== DPYSL3, Amidohydro-rel domain-containing protein in Cavia porcellus ==

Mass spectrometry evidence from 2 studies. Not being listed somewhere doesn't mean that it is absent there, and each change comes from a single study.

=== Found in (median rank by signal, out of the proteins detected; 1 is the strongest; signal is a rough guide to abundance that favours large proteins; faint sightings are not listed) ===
• retina  no. 28 of 6600 (1 study)
• sclera  no. 48 of 6100 (1 study)
• choroid  no. 66 of 6700 (1 study)
• cochlea  no. 130 of 1300 (1 study)